== Cavia porcellus GEMIN4 (Uncharacterized protein) ==

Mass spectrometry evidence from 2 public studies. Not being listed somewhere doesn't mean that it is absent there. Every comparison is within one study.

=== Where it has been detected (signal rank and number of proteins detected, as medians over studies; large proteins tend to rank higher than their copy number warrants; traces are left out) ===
- choroid; no. 460 of 6700 (1 study)
- retina; no. 560 of 6600 (1 study)
- sclera; no. 950 of 6100 (1 study)
- cochlea; no. 450 of 1300 (1 study)